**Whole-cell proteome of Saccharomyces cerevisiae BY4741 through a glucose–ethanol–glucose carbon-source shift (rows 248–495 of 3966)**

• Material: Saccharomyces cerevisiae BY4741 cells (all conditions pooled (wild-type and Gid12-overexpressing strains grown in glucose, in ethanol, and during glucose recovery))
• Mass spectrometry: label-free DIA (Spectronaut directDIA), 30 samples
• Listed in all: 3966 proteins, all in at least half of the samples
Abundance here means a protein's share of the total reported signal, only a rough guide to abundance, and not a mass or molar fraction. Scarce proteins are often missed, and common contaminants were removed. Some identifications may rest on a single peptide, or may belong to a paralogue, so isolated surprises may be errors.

| Rank | Gene | Abundance (%) |
| --- | --- | --- |
| 248 | SDH1 | 0.072 |
| 249 | VMA10 | 0.071 |
| 250 | UGA2 | 0.071 |
| 251 | REG1 | 0.071 |
| 252 | CYS4 | 0.07 |
| 253 | BMH2 | 0.07 |
| 254 | TRA1 | 0.069 |
| 255 | FAA4 | 0.069 |
| 256 | HHT1 | 0.069 |
| 257 | ARO8 | 0.069 |
| 258 | CAM1 | 0.069 |
| 259 | HXK1 | 0.068 |
| 260 | YDR341C | 0.068 |
| 261 | FUR1 | 0.067 |
| 262 | GRS1 | 0.067 |
| 263 | RPL7B | 0.067 |
| 264 | ERG10 | 0.067 |
| 265 | RPL8A | 0.066 |
| 266 | RPS26B | 0.066 |
| 267 | SES1 | 0.066 |
| 268 | SUB2 | 0.066 |
| 269 | SAR1 | 0.065 |
| 270 | PRX1 | 0.065 |
| 271 | WTM1 | 0.065 |
| 272 | THR4 | 0.064 |
| 273 | PEP4 | 0.064 |
| 274 | TRX1 | 0.063 |
| 275 | NOP1 | 0.063 |
| 276 | YRA1 | 0.063 |
| 277 | DED1 | 0.063 |
| 278 | ILV3 | 0.063 |
| 279 | MET6 | 0.063 |
| 280 | TUB2 | 0.063 |
| 281 | RPL22A | 0.062 |
| 282 | NPL3 | 0.062 |
| 283 | SEC14 | 0.062 |
| 284 | IDP2 | 0.061 |
| 285 | GUA1 | 0.061 |
| 286 | TIF11 | 0.061 |
| 287 | MBF1 | 0.061 |
| 288 | RNR4 | 0.061 |
| 289 | SEC10 | 0.06 |
| 290 | RPL21A | 0.06 |
| 291 | NDE1 | 0.06 |
| 292 | HAS1 | 0.06 |
| 293 | YGP1 | 0.06 |
| 294 | SCP160 | 0.06 |
| 295 | SGT2 | 0.059 |
| 296 | TPS1 | 0.059 |
| 297 | FRS1 | 0.059 |
| 298 | ATP5 | 0.059 |
| 299 | OYE2 | 0.059 |
| 300 | IDP3 | 0.059 |
| 301 | PFK2 | 0.058 |
| 302 | UGP1 | 0.058 |
| 303 | UBC4 | 0.058 |
| 304 | NOP56 | 0.058 |
| 305 | MIR1 | 0.058 |
| 306 | ATP4 | 0.058 |
| 307 | ATP3 | 0.058 |
| 308 | MPT5 | 0.057 |
| 309 | CAR2 | 0.057 |
| 310 | GLN1 | 0.056 |
| 311 | CAR1 | 0.056 |
| 312 | RPS31 | 0.056 |
| 313 | CYT1 | 0.056 |
| 314 | ACS2 | 0.056 |
| 315 | TIF4631 | 0.056 |
| 316 | VTC4 | 0.056 |
| 317 | ILV2 | 0.056 |
| 318 | IMD3 | 0.056 |
| 319 | QCR7 | 0.056 |
| 320 | ARF1 | 0.056 |
| 321 | CYC1 | 0.055 |
| 322 | ADE57 | 0.055 |
| 323 | ASN2 | 0.054 |
| 324 | SAC6 | 0.054 |
| 325 | GLY1 | 0.054 |
| 326 | GVP36 | 0.054 |
| 327 | RPL42A/RPL42B | 0.054 |
| 328 | URA1 | 0.054 |
| 329 | SBA1 | 0.054 |
| 330 | TIF3 | 0.054 |
| 331 | CHC1 | 0.053 |
| 332 | SHM1 | 0.053 |
| 333 | SYG1 | 0.053 |
| 334 | BAT1 | 0.053 |
| 335 | FPR3 | 0.052 |
| 336 | APT1 | 0.052 |
| 337 | KAE1 | 0.052 |
| 338 | TIF35 | 0.052 |
| 339 | ILS1 | 0.052 |
| 340 | SMT3 | 0.052 |
| 341 | GDH1 | 0.052 |
| 342 | IDH2 | 0.052 |
| 343 | YHR020W | 0.052 |
| 344 | COX4 | 0.052 |
| 345 | SDH2 | 0.052 |
| 346 | ARB1 | 0.051 |
| 347 | SNU13 | 0.051 |
| 348 | PHO88 | 0.051 |
| 349 | LSC2 | 0.051 |
| 350 | SSS1 | 0.051 |
| 351 | URA3 | 0.05 |
| 352 | YOP1 | 0.05 |
| 353 | ARC1 | 0.05 |
| 354 | ACC1 | 0.05 |
| 355 | STI1 | 0.05 |
| 356 | CIT2 | 0.05 |
| 357 | SCS2 | 0.049 |
| 358 | LYS12 | 0.049 |
| 359 | TPM1 | 0.049 |
| 360 | RPL37A | 0.049 |
| 361 | IDP1 | 0.049 |
| 362 | NEW1 | 0.049 |
| 363 | GAS1 | 0.049 |
| 364 | RPB7 | 0.049 |
| 365 | PRO3 | 0.048 |
| 366 | KGD1 | 0.048 |
| 367 | KIN2 | 0.048 |
| 368 | RPL24A | 0.048 |
| 369 | ERG20 | 0.048 |
| 370 | TUF1 | 0.048 |
| 371 | TSA2 | 0.047 |
| 372 | TUB1 | 0.047 |
| 373 | HOM6 | 0.047 |
| 374 | APE2 | 0.046 |
| 375 | PDA1 | 0.046 |
| 376 | RPB2 | 0.046 |
| 377 | ERG13 | 0.046 |
| 378 | YCP4 | 0.045 |
| 379 | ACB1 | 0.045 |
| 380 | LUC7 | 0.045 |
| 381 | SBP1 | 0.045 |
| 382 | LYS21 | 0.045 |
| 383 | MYO2 | 0.045 |
| 384 | RPN2 | 0.045 |
| 385 | LSC1 | 0.045 |
| 386 | RAD2 | 0.045 |
| 387 | CMD1 | 0.044 |
| 388 | TCP1 | 0.044 |
| 389 | HXT1 | 0.044 |
| 390 | PMI40 | 0.044 |
| 391 | SOD2 | 0.044 |
| 392 | ALD5 | 0.044 |
| 393 | RDL1 | 0.043 |
| 394 | FUN12 | 0.043 |
| 395 | NOP58 | 0.043 |
| 396 | KAP123 | 0.043 |
| 397 | ADH3 | 0.043 |
| 398 | RNR1 | 0.043 |
| 399 | AST1 | 0.043 |
| 400 | MCR1 | 0.042 |
| 401 | ARO4 | 0.042 |
| 402 | HYR1 | 0.042 |
| 403 | ADE12 | 0.042 |
| 404 | ADE13 | 0.042 |
| 405 | HXT7 | 0.042 |
| 406 | COX2 | 0.041 |
| 407 | GLN4 | 0.041 |
| 408 | ASN1 | 0.041 |
| 409 | COX8 | 0.041 |
| 410 | SRP101 | 0.041 |
| 411 | ZPR1 | 0.041 |
| 412 | CCT3 | 0.041 |
| 413 | GAS5 | 0.041 |
| 414 | ADE17 | 0.041 |
| 415 | DPL1 | 0.041 |
| 416 | NCE102 | 0.041 |
| 417 | RPT2 | 0.04 |
| 418 | SEC26 | 0.04 |
| 419 | UBA1 | 0.04 |
| 420 | GCD11 | 0.04 |
| 421 | BCY1 | 0.04 |
| 422 | NUP49 | 0.039 |
| 423 | APA1 | 0.039 |
| 424 | RHO1 | 0.039 |
| 425 | PDI1 | 0.039 |
| 426 | YMR226C | 0.039 |
| 427 | DBP2 | 0.039 |
| 428 | NQM1 | 0.039 |
| 429 | CWH43 | 0.039 |
| 430 | ADE6 | 0.039 |
| 431 | IMD4 | 0.039 |
| 432 | ADO1 | 0.038 |
| 433 | BFR1 | 0.038 |
| 434 | ZUO1 | 0.038 |
| 435 | GUK1 | 0.038 |
| 436 | MLC1 | 0.038 |
| 437 | TRP5 | 0.038 |
| 438 | CBF5 | 0.038 |
| 439 | LAT1 | 0.037 |
| 440 | RPC40 | 0.037 |
| 441 | SEC4 | 0.037 |
| 442 | LYS20 | 0.037 |
| 443 | YPT1 | 0.037 |
| 444 | PRE8 | 0.037 |
| 445 | THR1 | 0.037 |
| 446 | CYT2 | 0.036 |
| 447 | MDH2 | 0.036 |
| 448 | RIM1 | 0.036 |
| 449 | FKS1 | 0.036 |
| 450 | VNX1 | 0.036 |
| 451 | TRP2 | 0.036 |
| 452 | UTP4 | 0.036 |
| 453 | VMA13 | 0.036 |
| 454 | ATP15 | 0.036 |
| 455 | GFA1 | 0.035 |
| 456 | ENV9 | 0.035 |
| 457 | FRD1 | 0.035 |
| 458 | TYS1 | 0.035 |
| 459 | YPR1 | 0.035 |
| 460 | TIF5 | 0.035 |
| 461 | PRE5 | 0.035 |
| 462 | DPM1 | 0.035 |
| 463 | MES1 | 0.035 |
| 464 | LIA1 | 0.034 |
| 465 | MAS1 | 0.034 |
| 466 | SEC31 | 0.034 |
| 467 | TIF34 | 0.034 |
| 468 | GET3 | 0.034 |
| 469 | WRS1 | 0.034 |
| 470 | VPS1 | 0.034 |
| 471 | ADE3 | 0.034 |
| 472 | YGR130C | 0.034 |
| 473 | YTM1 | 0.034 |
| 474 | LYS9 | 0.034 |
| 475 | PST2 | 0.033 |
| 476 | XRN1 | 0.033 |
| 477 | MGE1 | 0.033 |
| 478 | HSP78 | 0.033 |
| 479 | GRX1 | 0.033 |
| 480 | CCT4 | 0.033 |
| 481 | YDJ1 | 0.033 |
| 482 | ERG11 | 0.033 |
| 483 | PHO5 | 0.033 |
| 484 | VTC3 | 0.033 |
| 485 | TMA7 | 0.033 |
| 486 | ATP20 | 0.033 |
| 487 | RFA2 | 0.033 |
| 488 | DSL1 | 0.033 |
| 489 | RGI1 | 0.032 |
| 490 | NDI1 | 0.032 |
| 491 | HNT1 | 0.032 |
| 492 | APE1 | 0.032 |
| 493 | YNL134C | 0.032 |
| 494 | ATP7 | 0.032 |
| 495 | RLP7 | 0.032 |